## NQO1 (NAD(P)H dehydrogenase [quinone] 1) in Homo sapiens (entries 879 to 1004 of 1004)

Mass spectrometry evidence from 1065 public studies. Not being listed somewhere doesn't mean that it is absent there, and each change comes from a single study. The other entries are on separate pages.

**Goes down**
- conversion into adipocyte-like cells vs non-converted fibroblasts — normal human dermal fibroblasts cultured in vitro — 3.2-fold (n=6)
- 14 days of differentiation (PBS) vs undifferentiated — human neural stem cells differentiated in culture for 14 days vs human neural stem cells in culture — 7.2-fold (n=3)
- 30 days of differentiation vs undifferentiated stem cells — human neocortex-derived neuroepithelial stem cell cultures — 2.8-fold (n=3)
- 60 days of differentiation vs undifferentiated stem cells — human neocortex-derived neuroepithelial stem cell cultures — 3.2-fold (n=3)
- 90 days of differentiation vs undifferentiated stem cells — human neocortex-derived neuroepithelial stem cell cultures — 1.9-fold (n=3)
- 120 days of differentiation vs undifferentiated stem cells — human neocortex-derived neuroepithelial stem cell cultures — 4.5-fold (n=2)
- embryoid bodies vs iPSCs — embryoid bodies differentiated from human hi12 iPSCs vs human hi12 induced pluripotent stem cells — 2.3-fold (n=3)
- active eosinophilic esophagitis vs controls without active disease — esophageal biopsies from people — 2-fold (n=15)
- TGFB1 (10 ng/mL, 48 h) vs untreated — human HCCLM3 hepatocellular carcinoma cells — 1.8-fold (n=3)
- BRG1 knockout after 8 months vs early time point — human HCT116 colorectal cancer cells — 2.2-fold (n=2)
- PNPLA3-I148M vs wild-type PNPLA3 — human Hep3B hepatoma cells with endogenous PNPLA3 (HiBiT-tagged) — 4.8-fold (n=8)
- PNPLA3-I148M vs wild-type PNPLA3, both treated with oleic acid for 16 h — human Hep3B hepatoma cells with endogenous PNPLA3 (HiBiT-tagged) — 3.4-fold (n=8)
- HNF4A DNA-binding domain deletion vs wild type, at day 9 — hepatic progenitor cells (day 9 of differentiation) derived from human embryonic stem cells — quantified only in Day 9 WT (n=4)
- HCMV infection (48 h) vs mock, in wild-type cells — human HFF-1 foreskin fibroblasts — 1.8-fold (n=4)
- HCMV infection (72 h) vs mock, in wild-type cells — human HFF-1 foreskin fibroblasts — 2.5-fold (n=4)
- HCMV infection (48 h) vs mock, in ZAP knockout cells — human HFF-1 foreskin fibroblasts — 1.6-fold (n=4)
- HCMV infection (72 h) vs mock, in ZAP knockout cells — human HFF-1 foreskin fibroblasts — 1.9-fold (n=4)
- MG132 (from 2 h after infection) vs no MG132, in vaccinia virus infection at 12 h — human HFFF-TERT fibroblasts — 1.3-fold (n=3)
- narciclasine (24 h) vs DMSO — human HMC3 microglial cells — 3.3-fold (n=3)
- CD44 siRNA knockdown vs control — human Hs578T breast cancer cells — 1.5-fold (n=3)
- 50 µM mitragynine (24 h) vs DMSO vehicle — human HT-29 colorectal adenocarcinoma cells — 1.6-fold (n=5)
- replicative senescent vs proliferative cells — human IMR90 lung fibroblasts — 2.8-fold (n=4)
- replicative senescence vs proliferative cells — human IMR90 lung fibroblasts — 2.3-fold (n=4)
- replicative senescence vs proliferative — human IMR90 lung fibroblasts — 1.9-fold (n=4)
- replicative senescence vs proliferative, both treated with 8 uM Bortezomib for 4 h — human IMR90 lung fibroblasts — 1.7-fold (n=4)
- day 14 of neuronal induction vs undifferentiated iPSCs — human iPSC-derived cells carrying doxycycline-inducible NGN2, cultured feeder-free — 1.6-fold (n=3)
- aneurysm tissue without thrombus vs control aorta — infrarenal abdominal aorta tissue from human adults — 6.1-fold (n=5)
- day 60 vs day 5 of maturation, wild type — human iPSC-derived cardiomyocytes — 5.1-fold (n=3)
- day 3 of neuronal differentiation vs undifferentiated iPSCs — human KOLF2.1J iPSCs differentiated into neurons in culture — 3.1-fold (n=5)
- day 7 of neuronal differentiation vs undifferentiated iPSCs — human KOLF2.1J iPSCs differentiated into neurons in culture — 6-fold (n=5)
- day 10 of neuronal differentiation vs undifferentiated iPSCs — human KOLF2.1J iPSCs differentiated into neurons in culture — 10-fold (n=5)
- day 14 of neuronal differentiation vs undifferentiated iPSCs — human KOLF2.1J iPSCs differentiated into neurons in culture — 17-fold (n=5); this study has 2 more such comparisons
- day 5 vs day 0 of doxycycline-induced NGN3 differentiation — human NGN3-inducible iPSC-derived neurons (NGN3m line) differentiated in culture — 3.7-fold (n=3)
- day 4 of differentiation vs day 0 iPSCs — human Ff-I01 iPSCs differentiated into hepatocyte-like cells in 2D culture — 1.4-fold (n=2)
- day 7 of differentiation vs day 0 iPSCs — human Ff-I01 iPSCs differentiated into hepatocyte-like cells in 2D culture — 2-fold (n=3)
- chronic BRAF-inhibitor resistant vs parental, both DMSO-treated — human K029A melanoma cells — 4.4-fold (n=3)
- imatinib-resistant ImR vs parental K562, both drug-free — human K562 chronic myeloid leukemia cells and their imatinib-resistant derivative ImR — 2.3-fold (n=4)
- TGF-β1 (72 h) vs untreated — culture medium of human kidney PDGFRβ+ mesenchymal cells — 1.3-fold (n=3)
- TGF-β1 (96 h) vs untreated — culture medium of human kidney PDGFRβ+ mesenchymal cells — 1.3-fold (n=3)
- differentiation day 3 (72 h) vs proliferating myoblasts (day -1) — immortalized human KM155C25 skeletal muscle satellite cells — 1.5-fold (n=3)
- differentiation day 4 (96 h) vs proliferating myoblasts (day -1) — immortalized human KM155C25 skeletal muscle satellite cells — 1.6-fold (n=3)
- LNCaP prostate cancer cells vs benign RWPE-1 cells, both in MEM — human LNCaP prostate cancer cells vs human RWPE-1 benign prostate epithelial cells — 2.5-fold (n=3)
- day 15 of differentiation vs day 0, wild type — human LUHMES cells differentiated towards neurons in culture — 3.9-fold (n=3)
- squamous cell carcinoma vs adenocarcinoma — early-stage non-small cell lung cancer tumours — 1.6-fold (n=32)
- stimulation (anti-CD3/CD28, IL-12, IL-18, 18 h) vs IL-2 only — IL-2 expanded human MAIT cells isolated from blood and cultured — 1.5-fold (n=4)
- Melbourne Medium vs conventional DMEM, both in 2D culture — human MCF-7 breast cancer cells — 5.9-fold (n=4)
- CD44 siRNA knockdown vs control — human MDA-MB-231 breast cancer cells — 1.4-fold (n=3)
- palbociclib (7 days) vs DMSO, in serum-containing medium — human MDA-MB-231 breast cancer cells — 1.7-fold (n=2)
- palbociclib (7 days) vs DMSO, serum-free medium for the last 24 h — human MDA-MB-231 breast cancer cells — 2.2-fold (n=3)
- MDA-MB-231 triple-negative breast cancer cells vs non-tumorigenic MCF-10A cells — human MDA-MB-231 breast cancer cells vs human MCF-10A breast epithelial cells — 91-fold (n=9)
- radioresistant vs parental (radiosensitive) — human MDA-MB-231 triple-negative breast cancer cells — 2.4-fold (n=3)
- day 10 vs day 1 of differentiation, without IGF1 — primary human myotubes differentiated in culture from skeletal muscle myoblasts in serum-free medium — 1.9-fold (n=4)
- day 10 vs day 1 of differentiation, with IGF1 — primary human myotubes differentiated in culture from skeletal muscle myoblasts in serum-free medium — 1.9-fold (n=4)
- DOT1L inhibitor plus EZH2 inhibitor vs DMSO — human OCI-Ly8 diffuse large B cell lymphoma cells — 1.6-fold (n=4)
- radioresistant OE33R vs parental radiosensitive OE33P — human OE33 oesophageal adenocarcinoma cells — 1.9-fold (n=4)
- vvDD-IL15 vaccinia virus infection vs mock — human PANC-1 pancreatic carcinoma cells — 1.3-fold (n=4)
- vvDD-IL2 vaccinia virus infection vs mock — human PANC-1 pancreatic carcinoma cells — 1.3-fold (n=4)
- 500 nM brequinar (7 days) vs DMSO — human PaTu-8902 pancreatic cancer cells — 1.8-fold (n=3)
- 5 uM brequinar (7 days) vs DMSO — human PaTu-8902 pancreatic cancer cells — 2.5-fold (n=3)
- day 18 vs day 0 of neuronal induction, 2D culture — human ReNcell neural stem cells differentiated into neurons — 1.5-fold (n=2)
- palbociclib 6 days vs 2 days — human RPE1 cells arrested in G1 with palbociclib — 1.4-fold (n=3)
- rosiglitazone vs DMSO (8 days) — in vitro differentiated human SGBS adipocytes — 1.7-fold (n=3)
- differentiated vs undifferentiated, wild type — human SH-SY5Y neuroblastoma cells — 8.6-fold (n=3)
- retinoic acid in 3% FBS for 6 days vs undifferentiated — human SH-SY5Y neuroblastoma cells — 2-fold (n=3)
- retinoic acid then retinoic acid plus TPA in 3% FBS for 6 days vs undifferentiated — human SH-SY5Y neuroblastoma cells — 1.6-fold (n=3)
- FB23-2 (8 µM, 24 h) vs DMSO — patient-derived SU-DIPGXIII diffuse midline glioma cells — quantified only in DMSO control (n=3)
- SW620 (lymph node metastasis-derived) vs SW480 (primary tumour-derived) — single-cell-derived spheroids of human SW620 colorectal cancer cells vs single-cell-derived spheroids of human SW480 colorectal cancer cells — 2.1-fold (n=11)
- TNF plus cycloheximide (24 h) vs before treatment — culture supernatant of human THP-1 cells — 4.2-fold (n=4)
- 10 µM ALGERNON (72 h) vs untreated — human U251 glioblastoma cells — 1.7-fold (n=3)
- temozolomide for 21 days vs untreated — human U251 glioblastoma cells under continuous temozolomide treatment — 1.7-fold (n=5)
- CPSF6 knockdown vs non-silencing control, both at 37 °C — human U-2 OS osteosarcoma cells — 1.5-fold (n=4)
- CPSF6 knockdown vs non-silencing control, both at 39 °C — human U-2 OS osteosarcoma cells — 1.8-fold (n=4)

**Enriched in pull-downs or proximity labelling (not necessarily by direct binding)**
- HA-SARS-CoV-2 ORF3 pull-down vs control pull-down — anti-HA pull-downs from human A549 cells expressing HA-tagged viral proteins — 6.7-fold (n=4)
- NCAP-GFP-His pull-down vs GFP-His alone, both after 100 µM arsenite for 1 h — anti-His pull-downs from human A549 lung carcinoma cells transfected with GFP-His-tagged constructs — 2.5-fold (n=3)
- NCAP-GFP-His pull-down vs GFP-His alone, both untreated — anti-His pull-downs from human A549 lung carcinoma cells transfected with GFP-His-tagged constructs — 2.2-fold (n=3)
- AFG3L2 E408Q-His pull-down vs cells without His-tagged bait — anti-His pull-downs from human HEK293T Flp-In T-REx cells after DSP cross-linking and digitonin lysis — 2.6-fold (n=4)
- wild-type envelope pull-down vs control pull-down — anti-FLAG pull-downs from human Huh7 cells expressing FLAG-tagged dengue virus envelope protein — quantified only in Huh7 WT E (n=3)
- E273T envelope pull-down vs control pull-down — anti-FLAG pull-downs from human Huh7 cells expressing FLAG-tagged dengue virus envelope protein — quantified only in Huh7 E273T (n=3)
- TLR7 probe vs IgG control — streptavidin pull-downs of cell-surface proximity-labelled human MEL562 melanoma cells — 31-fold (n=3)
- IFNAR1-TurboID vs Lyn11-GFP-TurboID, both with IFN-α2 for 20 min — streptavidin pull-downs of biotinylated proteins from human MRC-5/hTERT lung fibroblasts expressing TurboID fusions — quantified only in IFNAR1 20 min (n=3)
- STAT1-TurboID vs TurboID-GFP, no IFN-α2 — streptavidin pull-downs of biotinylated proteins from human MRC-5/hTERT lung fibroblasts expressing TurboID fusions — quantified only in STAT1 0 min (n=3)

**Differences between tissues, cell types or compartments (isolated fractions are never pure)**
- embryonal carcinoma cells vs foreskin fibroblasts — Homo sapiens — 8.5-fold lower (n=3)
- primary adipocytes vs stromal vascular fraction — Homo sapiens — 6.1-fold higher (n=7)
- immune-enriched vs tumor-enriched cellular neighborhood — archival FFPE triple-negative breast cancer tissue, laser-microdissected cellular neighborhoods — 9.4-fold lower (n=4)
- nucleus vs cytosol, resting cells — Homo sapiens CD4+ T cells — 5.1-fold lower (n=3)
- membrane/organelle fraction vs cytosol, resting cells — Homo sapiens CD4+ T cells — 2.7-fold lower (n=3)
- isolated cerebral vessels vs bulk cortical tissue — cortical brain tissue of healthy adult humans — 2.1-fold lower (n=4)
- cultured fibroblasts vs cultured keratinocytes — Homo sapiens — 10-fold higher (n=5)
- exomeres vs extracellular vesicle pellet, 2D culture — conditioned medium of human DiFi colorectal cancer cells — 2.3-fold lower (n=3)
- supermeres vs extracellular vesicle pellet, 2D culture — conditioned medium of human DiFi colorectal cancer cells — 3.5-fold lower (n=3)
- embryonic stem cells vs foreskin fibroblasts — Homo sapiens — quantified only in Fibroblasts (n=3)
- FOXJ1-positive vs FOXJ1-negative epithelium — laser-microdissected epithelial cells from human fallopian tube lesions and high-grade serous carcinoma — 3.2-fold higher (n=25)
- fibroblasts vs embryonic stem cells — Homo sapiens — 8.8-fold higher (n=3)
- fibroblasts vs iPSCs — Homo sapiens — 4.6-fold higher (n=3)
- foreskin fibroblasts vs H9 embryonic stem cells — Homo sapiens — 8.6-fold higher (n=3)
- foreskin fibroblasts vs HS980 embryonic stem cells — Homo sapiens — 5-fold higher (n=3)
- nuclear vs cytoplasmic fraction, mock-infected — Homo sapiens foreskin fibroblasts — 14-fold lower (n=3)
- tumor cell regions vs cancer-associated fibroblast regions — Homo sapiens — 4-fold higher (n=3)
- HCT116 vs HCT15 cells, both with BSA vehicle — Homo sapiens — 1.8-fold lower (n=6)
- hepatic stellate cells vs hepatocytes — Homo sapiens — quantified only in Stellate cells (n=3)
- HepG2 cells vs PH5CH hepatocytes — Homo sapiens — 6.1-fold higher (n=3)
- HT-29 cells vs iPSCs — Homo sapiens — 9.7-fold higher (n=3)
- Huh-7 Lunet hepatoma cells vs HEK293 cells — Homo sapiens — quantified only in Huh-7 Lunet (n=4)
- KURAMOCHI vs NIHOVCAR3 cells — Homo sapiens — 1.8-fold lower (n=6)
- KURAMOCHI vs CAOV3 cells — Homo sapiens — 10-fold lower (n=6)
- CD44-negative GLAST-negative oligodendrocyte-like cells vs CD44-positive GLAST-positive astrocyte-like cells — sorted cells of the IDH1-mutant astrocytoma-derived line LGG275 after growth factor withdrawal — 1.5-fold lower (n=3)
- MCF-7 vs HEK293 cells — Homo sapiens — 54-fold higher (n=3)
- MDA-MB-453 exosomes vs MCF7 exosomes — Homo sapiens extracellular vesicles — 1.9-fold higher (n=4)
- nucleus vs whole cell input — human neural stem cells — 2.1-fold lower (n=4)
- nucleus vs cytosol — human neural stem cells — 2.1-fold lower (n=4)
- ductal organoids vs exocrine tissue — Homo sapiens — quantified only in Ductal organoids (n=2)
- stroma vs tumor epithelium — Homo sapiens — 4.1-fold lower (n=15)
- PC3 vs 22RV1 cells, both vehicle controls in full medium — Homo sapiens — 7-fold higher (n=2)
- RKO cells vs iPSCs — Homo sapiens — 2.1-fold higher (n=3)
- small extracellular vesicles vs cell lysate — human SW480 colorectal cancer cells — 1.5-fold higher (n=3)
- extruded nanovesicles vs whole cell lysate — Homo sapiens trophectoderm stem cells — 4.8-fold lower (n=5)
- extracellular vesicles vs whole cell lysate — Homo sapiens trophectoderm stem cells — 2-fold higher (n=6)
- whole adipose tissue vs stromal vascular fraction — Homo sapiens — 7.2-fold higher (n=7)

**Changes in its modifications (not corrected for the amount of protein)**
- K90 ubiquitination (GlyGly-Lys) (P15559): SARS-CoV-2 infection (24 h) vs mock — human A549-ACE2 cells — 3-fold higher (n=4)
- S82 phosphorylation (P15559): 10% serum (10 min) vs untreated — human cardiac myocytes (HCM) in culture — 2-fold higher (n=4)
- S82 phosphorylation (P15559): 10% serum (10 min) vs untreated — human DLD-1 cells — 2.1-fold higher (n=4)
- S82 phosphorylation (P15559): 10% serum (10 min) vs untreated — human HaCaT cells — 1.9-fold higher (n=4)
- S82 phosphorylation (P15559): copanlisib (24 h) vs vehicle control (24 h) — human pancreatic ductal adenocarcinoma cells — 1.8-fold higher (n=3)
- S82 phosphorylation (P15559): copanlisib plus subasumstat (24 h) vs vehicle control (24 h) — human pancreatic ductal adenocarcinoma cells — 1.9-fold higher (n=3)
- S82 phosphorylation (P15559): USP7 inhibitor (2 h) vs untreated — human retinal pigment epithelial cells — 1.4-fold higher (n=3)
- S82 phosphorylation (P15559): USP7 inhibitor (4 h) vs untreated — human retinal pigment epithelial cells — 2.7-fold higher (n=2)